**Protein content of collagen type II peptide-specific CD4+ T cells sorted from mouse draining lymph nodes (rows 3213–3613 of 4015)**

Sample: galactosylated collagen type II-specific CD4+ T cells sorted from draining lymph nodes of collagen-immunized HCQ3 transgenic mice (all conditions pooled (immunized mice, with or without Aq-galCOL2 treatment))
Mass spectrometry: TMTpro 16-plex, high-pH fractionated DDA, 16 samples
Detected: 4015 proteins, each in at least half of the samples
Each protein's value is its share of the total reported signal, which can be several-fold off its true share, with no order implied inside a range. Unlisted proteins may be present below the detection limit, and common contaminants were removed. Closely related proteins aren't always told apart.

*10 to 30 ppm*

| gene name | name |
| --- | --- |
| Abcb8 | Mitochondrial potassium channel ATP-binding subunit |
| Acad10 | Acyl-CoA dehydrogenase family member 10 |
| Ada | Adenosine deaminase |
| Afg3l1 | Mitochondrial inner membrane m-AAA protease component AFG3L1 |
| Akap12 | A-kinase anchor protein 12 |
| Anapc1 | Anaphase-promoting complex subunit 1 |
| Ap2s1 | AP-2 complex subunit sigma |
| Ap3m1 | AP-3 complex subunit mu-1 |
| Arl2bp | ADP-ribosylation factor-like protein 2-binding protein |
| Armc8 | Armadillo repeat-containing protein 8 |
| Asah1 | Acid ceramidase |
| Atg12 | Ubiquitin-like protein ATG12 |
| Atg4b | Cysteine protease ATG4B |
| Atg7 | Ubiquitin-like modifier-activating enzyme ATG7 |
| Atp6v1d | V-type proton ATPase subunit D |
| Atp8b4 | Phospholipid-transporting ATPase |
| B4galt1 | Beta-1,4-galactosyltransferase 1 |
| Bag4 | BAG family molecular chaperone regulator 4 |
| Bccip | BRCA2 and CDKN1A-interacting protein |
| Bckdk | Branched-chain alpha-ketoacid dehydrogenase kinase |
| Bicd2 | Protein bicaudal D homolog 2 |
| Bola2 | BolA-like protein 2 |
| Brd7 | Bromodomain-containing protein 7 |
| Btf3l4 | Transcription factor BTF3 homolog 4 |
| Ccdc88c | Protein Daple |
| Cd69 | Early activation antigen CD69 |
| Cdan1 | Codanin-1 |
| Cdk12 | Cyclin-dependent kinase 12 |
| Cep43 | Centrosomal protein 43 |
| Cetn3 | Centrin-3 |
| Cfap20 | Cilia- and flagella-associated protein 20 |
| Cfap36 | Cilia- and flagella-associated protein 36 |
| Chchd2 | Coiled-coil-helix-coiled-coil-helix domain-containing protein 2 |
| Ciz1 | CDKN1A interacting zinc finger protein 1 |
| Clpx | ATP-dependent clpX-like chaperone, mitochondrial |
| Clybl | Citramalyl-CoA lyase, mitochondrial |
| Cnot7 | CCR4-NOT transcription complex subunit 7 |
| Cog2 | Conserved oligomeric Golgi complex subunit 2 |
| Commd4 | COMM domain-containing protein 4 |
| Cops7a | COP9 signalosome complex subunit 7a |
| Copz1 | Coatomer subunit zeta-1 |
| Cpa3 | Mast cell carboxypeptidase A |
| Ctu1 | Cytoplasmic tRNA 2-thiolation protein 1 |
| Cyp2s1 | Cytochrome P450 2S1 |
| Cyria | CYFIP-related Rac1 interactor A |
| Ddx31 | ATP-dependent DNA helicase DDX31 |
| Ddx3y | ATP-dependent RNA helicase DDX3Y |
| Derpc | Decreased expression in renal and prostate cancer protein |
| Dguok | Deoxyguanosine kinase, mitochondrial |
| Dlgap4 | Disks large-associated protein 4 |
| Dnajb12 | DnaJ homolog subfamily B member 12 |
| Dok1 | Docking protein 1 |
| Dr1 | Protein Dr1 |
| Dtx3l | E3 ubiquitin-protein ligase DTX3L |
| Eif1ad | Probable RNA-binding protein EIF1AD |
| Eif2b3 | Translation initiation factor eIF2B subunit gamma |
| Eif2s3y | Eukaryotic translation initiation factor 2 subunit 3, Y-linked |
| Eif4e2 | Eukaryotic translation initiation factor 4E type 2 |
| Elp3 | Elongator complex protein 3 |
| Emsy | BRCA2-interacting transcriptional repressor EMSY |
| Ercc4 | DNA repair endonuclease XPF |
| Ergic1 | Endoplasmic reticulum-Golgi intermediate compartment protein 1 |
| Esf1 | ESF1 homolog |
| Exoc5 | Exocyst complex component 5 |
| Exog | Nuclease EXOG, mitochondrial |
| Exosc5 | Exosome complex component RRP46 |
| Fam162a | Protein FAM162A |
| Fam98c | Family with sequence similarity 98, member C |
| Fgd3 | FYVE, RhoGEF and PH domain-containing protein 3 |
| Fhod1 | FH1/FH2 domain-containing protein 1 |
| Fscn1 | Fascin |
| Gabarapl2 | Gamma-aminobutyric acid receptor-associated protein-like 2 |
| Galnt1 | Polypeptide N-acetylgalactosaminyltransferase 1 |
| Gla | Alpha-galactosidase A |
| Glmp | Glycosylated lysosomal membrane protein |
| Gnpnat1 | Glucosamine 6-phosphate N-acetyltransferase |
| Golga7/GOLGA7B | Golgin subfamily A member 7 |
| Golgb1 | Golgin B1 |
| Gtf3c2 | General transcription factor 3C polypeptide 2 |
| Guf1 | Translation factor Guf1, mitochondrial |
| Hbs1l | HBS1-like protein |
| Hddc2 | 5'-deoxynucleotidase HDDC2 |
| Hectd3 | E3 ubiquitin-protein ligase HECTD3 |
| Hells | Lymphocyte-specific helicase |
| Hmgxb4 | High mobility group protein 2-like 1 |
| Inpp5k | Inositol polyphosphate 5-phosphatase K |
| Ints14 | Integrator complex subunit 14 |
| Ipo11 | Importin-11 |
| Irak4 | Interleukin-1 receptor-associated kinase 4 |
| Iscu | Iron-sulfur cluster assembly enzyme ISCU |
| Itpr3 | Inositol 1,4,5-trisphosphate-gated calcium channel ITPR3 |
| Kat6a | Histone acetyltransferase KAT6A |
| Kdm1a | Lysine-specific histone demethylase 1A |
| Kifc1 | Kinesin-like protein KIFC1 |
| Klhdc4 | Kelch domain-containing protein 4 |
| Kmt2a | Histone-lysine N-methyltransferase 2A |
| Krt8 | Keratin, type II cytoskeletal 8 |
| Limk2 | LIM domain kinase 2 |
| Lmf2 | Lipase maturation factor 2 |
| Lrrc40 | Leucine-rich repeat-containing protein 40 |
| Lrrfip2 | Leucine-rich repeat flightless-interacting protein 2 |
| Lsm1 | U6 snRNA-associated Sm-like protein LSm1 |
| Lxn | Latexin |
| Lyar | Cell growth-regulating nucleolar protein |
| Macrod1 | ADP-ribose glycohydrolase MACROD1 |
| Man2b2 | Epididymis-specific alpha-mannosidase |
| Map3k5 | Mitogen-activated protein kinase kinase kinase 5 |
| Mapre2 | Microtubule-associated protein RP/EB family member 2 |
| Mcat | Malonyl-CoA-acyl carrier protein transacylase, mitochondrial |
| Med8 | Mediator of RNA polymerase II transcription subunit 8 |
| Mink1 | Misshapen-like kinase 1 |
| Mknk1 | MAP kinase-interacting serine/threonine-protein kinase 1 |
| Mlycd | Malonyl-CoA decarboxylase, mitochondrial |
| Mon2 | Protein MON2 homolog |
| Mpv17 | Mitochondrial inner membrane protein Mpv17 |
| Mrpl38 | Large ribosomal subunit protein mL38 |
| Mrps14 | Small ribosomal subunit protein uS14m |
| Mrps2 | Small ribosomal subunit protein uS2m |
| Mrps27 | Small ribosomal subunit protein mS27 |
| Mrps31 | Small ribosomal subunit protein mS31 |
| Msto1 | Protein misato homolog 1 |
| Mta3 | Metastasis-associated protein MTA3 |
| Myl1/Myl3 | Myosin light chain 1/3, skeletal muscle isoform |
| Myo1f | Unconventional myosin-If |
| Naa30 | N-alpha-acetyltransferase 30 |
| Ncoa3 | Nuclear receptor coactivator 3 |
| Ndufa11 | NADH dehydrogenase [ubiquinone] 1 alpha subcomplex subunit 11 |
| Nedd8 | Ubiquitin-like protein NEDD8 |
| Nelfa | Negative elongation factor A |
| Nfyc | Nuclear transcription factor Y subunit gamma |
| Ngdn | Neuroguidin |
| Nisch | Nischarin |
| Nrbp1 | Nuclear receptor-binding protein |
| Nt5c2 | Cytosolic purine 5'-nucleotidase |
| Ntan1 | Protein N-terminal asparagine amidohydrolase |
| Orc2 | Origin recognition complex subunit 2 |
| Otulinl | Inactive ubiquitin thioesterase OTULINL |
| Ovca2 | Esterase OVCA2 |
| Pank2/Pank3/Pank1 | Pantothenate kinase 2, mitochondrial |
| Pcif1 | mRNA (2'-O-methyladenosine-N(6)-)-methyltransferase |
| Pdpk1 | 3-phosphoinositide-dependent protein kinase 1 |
| Pdpr | Pyruvate dehydrogenase phosphatase regulatory subunit, mitochondrial |
| Pecam1 | Platelet endothelial cell adhesion molecule |
| Pgghg | Protein-glucosylgalactosylhydroxylysine glucosidase |
| Phf23 | PHD finger protein 23 |
| Pitpnc1 | Cytoplasmic phosphatidylinositol transfer protein 1 |
| Plaat3 | Phospholipase A and acyltransferase 3 |
| Plbd1 | Phospholipase B-like 1 |
| Plekha2 | Pleckstrin homology domain-containing family A member 2 |
| Pnisr | Arginine/serine-rich protein PNISR |
| Pola1 | DNA polymerase alpha catalytic subunit |
| Pola2 | DNA polymerase alpha subunit B |
| Polr1f | DNA-directed RNA polymerase I subunit RPA43 |
| Pop1 | Processing of precursor 1, ribonuclease P/MRP family, (S. cerevisiae) |
| Ppp1r14b | Protein phosphatase 1 regulatory subunit 14B |
| Prkar2a | cAMP-dependent protein kinase type II-alpha regulatory subunit |
| Prmt9 | Protein arginine N-methyltransferase 9 |
| Prr14 | Proline-rich protein 14 |
| Psme4 | Proteasome activator complex subunit 4 |
| Ptrh1 | Probable peptidyl-tRNA hydrolase |
| Pwp2 | Periodic tryptophan protein 2 homolog |
| Qtrt2 | Queuine tRNA-ribosyltransferase accessory subunit 2 |
| Rabgap1l | Rab GTPase-activating protein 1-like |
| Rabggta | Geranylgeranyl transferase type-2 subunit alpha |
| Ranbp9 | Ran-binding protein 9 |
| Rfc5 | Replication factor C subunit 5 |
| Rhot2 | Mitochondrial Rho GTPase 2 |
| Rilpl2 | RILP-like protein 2 |
| Rmdn3 | Regulator of microtubule dynamics protein 3 |
| Rnf113a2 | Ring finger protein 113A2 |
| Rps6ka5 | Ribosomal protein S6 kinase alpha-5 |
| Rsbn1 | Lysine-specific demethylase 9 |
| Rusf1 | RUS family member 1 |
| S100a9 | Protein S100-A9 |
| Sap130 | Histone deacetylase complex subunit SAP130 |
| Scrib | Protein scribble homolog |
| Sdhc | Succinate dehydrogenase cytochrome b560 subunit, mitochondrial |
| Senp1 | Sentrin-specific protease 1 |
| Setd1a | Histone-lysine N-methyltransferase SETD1A |
| Setx | Probable helicase senataxin |
| Sfxn2 | Sideroflexin-2 |
| Sh2d2a | SH2 domain-containing protein 2A |
| Sirt5 | NAD-dependent protein deacylase sirtuin-5, mitochondrial |
| Skic2 | Superkiller complex protein 2 |
| Slc16a1 | Monocarboxylate transporter 1 |
| Slc25a19 | Mitochondrial thiamine pyrophosphate carrier |
| Slc4a2 | Anion exchange protein 2 |
| Smarcad1 | SWI/SNF-related matrix-associated actin-dependent regulator of chromatin subfamily A containing DEAD/H box 1 |
| Smarcd1 | SWI/SNF-related matrix-associated actin-dependent regulator of chromatin subfamily D member 1 |
| Smc6 | Structural maintenance of chromosomes protein 6 |
| Spin1 | Spindlin-1 |
| Srcap | Snf2-related CREBBP activator protein |
| Ss18 | Protein SSXT |
| Stard10 | START domain-containing protein 10 |
| Steep1 | STING ER exit protein |
| Supt20h | Transcription factor SPT20 homolog |
| Swi5 | DNA repair protein SWI5 homolog |
| Synj1 | Synaptojanin-1 |
| Synrg | Synergin gamma |
| Taf5l | TAF5-like RNA polymerase II p300/CBP-associated factor-associated factor 65 kDa subunit 5L |
| Tatdn1 | Deoxyribonuclease TATDN1 |
| Tbc1d22b | TBC1 domain family, member 22B |
| Tbc1d2b | TBC1 domain family member 2B |
| Tbc1d5 | TBC1 domain family member 5 |
| Thap12 | 52 kDa repressor of the inhibitor of the protein kinase |
| Tlk2/Tlk1 | Serine/threonine-protein kinase tousled-like 2 |
| Tmem33 | Transmembrane protein 33 |
| Tnfaip3 | Tumor necrosis factor alpha-induced protein 3 |
| Tnks1bp1 | 182 kDa tankyrase-1-binding protein |
| Tnpo3 | Transportin-3 |
| Tox2 | TOX high mobility group box family member 2 |
| Tpd52 | Tumor protein D52 |
| Traf5 | TNF receptor-associated factor 5 |
| Trappc3 | Trafficking protein particle complex subunit 3 |
| Trerf1 | Transcriptional-regulating factor 1 |
| Trmt10c | tRNA methyltransferase 10 homolog C |
| Trmt11 | tRNA (guanine(10)-N(2))-methyltransferase TRMT11 |
| Tssc4 | U5 small nuclear ribonucleoprotein TSSC4 |
| Ttpal | Alpha-tocopherol transfer protein-like |
| Ube2o | (E3-independent) E2 ubiquitin-conjugating enzyme UBE2O |
| Ube4a | Ubiquitin conjugation factor E4 A |
| Ufc1 | Ubiquitin-fold modifier-conjugating enzyme 1 |
| Use1 | Vesicle transport protein USE1 |
| Usp25 | Ubiquitin carboxyl-terminal hydrolase 25 |
| Utp3 | Something about silencing protein 10 |
| Vps39 | Vam6/Vps39-like protein |
| Vps45 | Vacuolar protein sorting-associated protein 45 |
| Vps4a | Vacuolar protein sorting-associated protein 4A |
| Vrk2 | Serine/threonine-protein kinase VRK2 |
| Washc1 | WASH complex subunit 1 |
| Washc4 | WASH complex subunit 4 |
| Wbp4 | WW domain-binding protein 4 |
| Wdr44 | WD repeat-containing protein 44 |
| Xpot | Exportin-T |
| Zc3hc1 | Zinc finger C3HC-type protein 1 |
| Zfp36l1 | mRNA decay activator protein ZFP36L1 |
| Zgpat | Zinc finger CCCH-type with G patch domain-containing protein |
| Zmym2 | Zinc finger MYM-type protein 2 |
| Zmynd11 | Zinc finger MYND domain-containing protein 11 |
| Znf706 | Zinc finger protein 706 |
| Zw10 | Centromere/kinetochore protein zw10 homolog |

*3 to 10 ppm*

| gene | protein name |
| --- | --- |
| Acd | Adrenocortical dysplasia protein |
| Acot8 | Acyl-coenzyme A thioesterase 8 |
| Acsf3 | Malonate--CoA ligase ACSF3, mitochondrial |
| Acsl1 | Long-chain-fatty-acid--CoA ligase 1 |
| Adck1 | AarF domain-containing protein kinase 1 |
| Adcy7 | Adenylate cyclase type 7 |
| Agfg2 | Arf-GAP domain and FG repeat-containing protein 2 |
| Agpat5 | 1-acyl-sn-glycerol-3-phosphate acyltransferase epsilon |
| Ahsa2 | Activator of 90 kDa heat shock protein ATPase homolog 2 |
| Akap9 | A-kinase anchor protein 9 |
| Aldh7a1 | Alpha-aminoadipic semialdehyde dehydrogenase |
| Aptx | Aprataxin |
| Arfrp1 | ADP-ribosylation factor-related protein 1 |
| Arl1 | ADP-ribosylation factor-like protein 1 |
| Arrb1 | Beta-arrestin-1 |
| Atm | Serine-protein kinase ATM |
| Atp2b4 | Plasma membrane calcium-transporting ATPase 4 |
| Bcl7a | B-cell CLL/lymphoma 7 protein family member A |
| Bid | BH3-interacting domain death agonist |
| Brd9 | Bromodomain-containing protein 9 |
| C2cd5 | C2 domain-containing protein 5 |
| Carmil2 | Capping protein, Arp2/3 and myosin-I linker protein 2 |
| Cblb | E3 ubiquitin-protein ligase CBL-B |
| Cbr4 | 3-oxoacyl-[acyl-carrier-protein] reductase |
| Cep192 | Centrosomal protein 192 |
| Cep57 | Centrosomal protein of 57 kDa |
| Chm | Rab proteins geranylgeranyltransferase component A 1 |
| Clk3 | Dual specificity protein kinase CLK3 |
| Cnot11 | CCR4-NOT transcription complex subunit 11 |
| Cog1 | Conserved oligomeric Golgi complex subunit 1 |
| Cog7 | Conserved oligomeric Golgi complex subunit 7 |
| Cpa4 | Carboxypeptidase A4 |
| Ctu2 | Cytoplasmic tRNA 2-thiolation protein 2 |
| Cux1 | Protein CASP |
| Cyp20a1 | Cytochrome P450 20A1 |
| Dcaf5 | DDB1- and CUL4-associated factor 5 |
| Ddb2 | DNA damage-binding protein 2 |
| Ddx51 | ATP-dependent RNA helicase DDX51 |
| Dennd1c | DENN domain-containing protein 1C |
| Dera | Deoxyribose-phosphate aldolase |
| Dhodh | Dihydroorotate dehydrogenase (quinone), mitochondrial |
| Dlg1 | Disks large homolog 1 |
| Dnajb4 | DnaJ homolog subfamily B member 4 |
| Dnajb6/Dnajb7 | DnaJ homolog subfamily B member 6 |
| Dok2 | Docking protein 2 |
| Dpp7 | Dipeptidyl peptidase 2 |
| Dvl2 | Segment polarity protein dishevelled homolog DVL-2 |
| Eef1akmt2 | EEF1A lysine methyltransferase 2 |
| Eef1e1 | Eukaryotic translation elongation factor 1 epsilon-1 |
| Elk4 | ETS domain-containing protein Elk-4 |
| Elmo2 | Engulfment and cell motility protein 2 |
| Emc3 | ER membrane protein complex subunit 3 |
| Endog | Endonuclease G, mitochondrial |
| Eogt | EGF domain-specific O-linked N-acetylglucosamine transferase |
| Epsti1 | Epithelial-stromal interaction protein 1 |
| Ercc6l | DNA excision repair protein ERCC-6-like |
| Faim | Fas apoptotic inhibitory molecule 1 |
| Fibp | Acidic fibroblast growth factor intracellular-binding protein |
| Fxr2 | RNA-binding protein FXR2 |
| Gbe1 | 1,4-alpha-glucan-branching enzyme |
| Gnpat | Dihydroxyacetone phosphate acyltransferase |
| Hivep2 | Transcription factor HIVEP2 |
| Hpx | Hemopexin |
| Hypk | Huntingtin-interacting protein K |
| Ints8 | Integrator complex subunit 8 |
| Ipo8 | Importin-8 |
| Irf4 | Interferon regulatory factor 4 |
| Irf9 | Interferon regulatory factor 9 |
| Itpk1 | Inositol-tetrakisphosphate 1-kinase |
| Kdm3a | Lysine-specific demethylase 3A |
| Ktn1 | Kinectin |
| Kyat3 | Kynurenine--oxoglutarate transaminase 3 |
| Ldb1 | LIM domain-binding protein 1 |
| Lemd2 | LEM domain-containing protein 2 |
| Leng8 | Leukocyte receptor cluster member 8 homolog |
| Lime1 | Lck-interacting transmembrane adapter 1 |
| Lin9 | Protein lin-9 homolog |
| Lrch3 | DISP complex protein LRCH3 |
| Lrpap1 | Alpha-2-macroglobulin receptor-associated protein |
| Mad2l1bp | MAD2L1-binding protein |
| Map2k3 | Dual specificity mitogen-activated protein kinase kinase 3 |
| Mdc1 | Mediator of DNA damage checkpoint protein 1 |
| Meaf6 | Chromatin modification-related protein MEAF6 |
| Med4 | Mediator of RNA polymerase II transcription subunit 4 |
| Mipep | Mitochondrial intermediate peptidase |
| Mnat1 | CDK-activating kinase assembly factor MAT1 |
| Mrpl45 | Large ribosomal subunit protein mL45 |
| Mrpl49 | Large ribosomal subunit protein mL49 |
| Mtmr3 | Phosphatidylinositol-3,5-bisphosphate 3-phosphatase MTMR3 |
| Myh4 | Myosin-4 |
| Naa16 | N-alpha-acetyltransferase 16, NatA auxiliary subunit |
| Neu1 | Sialidase-1 |
| Nr2c2 | Nuclear receptor subfamily 2 group C member 2 |
| Nsd3 | Histone-lysine N-methyltransferase NSD3 |
| Ntaq1 | Protein N-terminal glutamine amidohydrolase |
| Nudcd1 | NudC domain-containing protein 1 |
| Nudcd3 | NudC domain-containing protein 3 |
| Nudt14 | Uridine diphosphate glucose pyrophosphatase NUDT14 |
| Oas3 | 2'-5'-oligoadenylate synthase 3 |
| Pdcd2 | Programmed cell death protein 2 |
| Pea15 | Astrocytic phosphoprotein PEA-15 |
| Phc3 | Polyhomeotic-like protein 3 |
| Phf20l1 | PHD finger protein 20-like protein 1 |
| Phykpl | 5-phosphohydroxy-L-lysine phospho-lyase |
| Pi4kb | Phosphatidylinositol 4-kinase beta |
| Pik3r4 | Phosphoinositide 3-kinase regulatory subunit 4 |
| Poldip2 | Polymerase delta-interacting protein 2 |
| Poll | DNA polymerase lambda |
| Polr3c | DNA-directed RNA polymerase III subunit RPC3 |
| Ppm1a | Protein phosphatase 1A |
| Ppp4r3b | Serine/threonine-protein phosphatase 4 regulatory subunit 3B |
| Psmb5 | Proteasome subunit beta type-5 |
| Ptges2 | Prostaglandin E synthase 2 |
| Pwwp3a | PWWP domain-containing DNA repair factor 3A |
| Q3TQI7 | Splicing factor C9orf78 homolog |
| Rad1 | Cell cycle checkpoint protein RAD1 |
| Ralbp1 | RalA-binding protein 1 |
| Ralgapb | Ral GTPase-activating protein subunit beta |
| Rars2 | Probable arginine--tRNA ligase, mitochondrial |
| Reps1 | RalBP1-associated Eps domain-containing protein 1 |
| Rfx5 | DNA-binding protein Rfx5 |
| Rrp8 | Ribosomal RNA-processing protein 8 |
| Saal1 | Protein SAAL1 |
| Sap30bp | SAP30-binding protein |
| Sec16a | Protein transport protein Sec16A |
| Sla | Src-like-adapter |
| Snx27 | Sorting nexin-27 |
| Srr | Serine racemase |
| Strbp | Spermatid perinuclear RNA-binding protein |
| Stx8 | Syntaxin-8 |
| Sumf2 | Inactive C-alpha-formylglycine-generating enzyme 2 |
| Sytl1 | Synaptotagmin-like protein 1 |
| Taf2 | Transcription initiation factor TFIID subunit 2 |
| Tbc1d10a | TBC1 domain family member 10A |
| Tbc1d10b | TBC1 domain family member 10B |
| Terf2ip | Telomeric repeat-binding factor 2-interacting protein 1 |
| Tia1 | Cytotoxic granule associated RNA binding protein TIA1 |
| Tle4/Tle1 | Transducin-like enhancer protein 4 |
| Tmem160 | Transmembrane protein 160 |
| Tmppe | Transmembrane protein with metallophosphoesterase domain |
| Tmt1a | Methyltransferase like 7A1 |
| Trappc12 | Trafficking protein particle complex subunit 12 |
| Trip11 | Thyroid hormone receptor interactor 11 |
| Trpv2 | Transient receptor potential cation channel subfamily V member 2 |
| Tsr2 | Pre-rRNA-processing protein TSR2 homolog |
| Ttf1 | Transcription termination factor 1 |
| Txndc9 | Thioredoxin domain-containing protein 9 |
| Tyms | Thymidylate synthase |
| Uap1 | UDP-N-acetylhexosamine pyrophosphorylase |
| Ubqln2 | Ubiquilin-2 |
| Usp48 | Ubiquitin carboxyl-terminal hydrolase 48 |
| Uvrag | UV radiation resistance-associated protein |
| Vps11 | Vacuolar protein sorting-associated protein 11 homolog |
| Vps18 | Vacuolar protein sorting-associated protein 18 homolog |
| Wdr70 | WD repeat-containing protein 70 |
| Xpnpep3 | Xaa-Pro aminopeptidase 3 |
| Zbtb7a | Zinc finger and BTB domain-containing protein 7A |
| Zfp36l2 | mRNA decay activator protein ZFP36L2 |
| Znf593 | Zinc finger protein 593 |
| Zpr1 | Zinc finger protein ZPR1 |